## BCKDHA (2-oxoisovalerate dehydrogenase subunit alpha) in Oryctolagus cuniculus

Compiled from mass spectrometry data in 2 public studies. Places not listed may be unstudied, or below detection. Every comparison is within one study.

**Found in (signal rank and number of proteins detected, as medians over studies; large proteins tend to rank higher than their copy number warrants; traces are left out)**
• heart left ventricle: no. 490 of 4300 (1 study)
• liver (Oryctolagus cuniculus with Rabbit haemorrhagic disease virus): no. 730 of 1200 (1 study)
• liver: no. 780 of 1100 (1 study)